== Affinity capture of GFP-tagged XRNA from Trypanosoma cruzi epimastigotes ==

XRNA is the 5'-3' exoribonuclease of trypanosomatids, related to Xrn1. It works with the decapping phosphatase ALPH1 to degrade mRNAs. XRNA fused to GFP was expressed in T. cruzi Dm28c epimastigotes, and cytoplasmic lysates made by nitrogen cavitation were subjected to anti-GFP capture, with cells expressing GFP alone as the control.

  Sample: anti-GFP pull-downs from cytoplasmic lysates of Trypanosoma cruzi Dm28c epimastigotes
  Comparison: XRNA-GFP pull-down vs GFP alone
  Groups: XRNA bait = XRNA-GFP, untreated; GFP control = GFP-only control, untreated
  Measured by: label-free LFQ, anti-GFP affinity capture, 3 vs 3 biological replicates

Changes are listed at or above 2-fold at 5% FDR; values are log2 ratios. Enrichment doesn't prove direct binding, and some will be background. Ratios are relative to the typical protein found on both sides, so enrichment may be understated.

Of 147 proteins tested, 11 were enriched.

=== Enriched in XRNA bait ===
C4B63_8g61 (Putative heat shock protein 70 (Hsp70)) [C4B63_8g61-t42_1-p1]: +3.8, 3/3 agree; C4B63_2g50 (Putative RNA-binding protein) [C4B63_2g50-t42_1-p1]: +2.7, 3/3 agree; C4B63_133g58 (Putative heat shock protein 70 (Hsp70)): +2.6, 3/3 agree; C4B63_54g24 (Putative ATP-dependent DEAD/H RNA helicase) [C4B63_54g24-t42_1-p1]: +2.0, 3/3 agree; C4B63_6g136 (Putative heat shock protein 70 (Hsp70)) [C4B63_6g132]: +1.6, 3/3 agree.

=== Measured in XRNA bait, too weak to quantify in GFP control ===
C4B63_52g40 (Putative immunodominant antigen): 3/3 replicates; C4B63_6g572 (Putative 5-3 exoribonuclease A): 3/3 replicates; C4B63_46g53 (conserved hypothetical protein): 3/3 replicates; C4B63_49g176 (Metallophos domain-containing protein): 3/3 replicates; C4B63_28g131 (WW domain-containing protein): 3/3 replicates; C4B63_113g35 (Putative mitogen activated protein kinase): 3/3 replicates.

XRNA is detected only with the bait, together with a metallophosphatase-domain protein, a mitogen-activated protein kinase (a CMGC-family enzyme) and an immunodominant antigen; an RNA helicase is also enriched. This mirrors the decapping complex described in T. brucei. Several Hsp70 chaperones are also enriched, as often happens with tagged fusion proteins.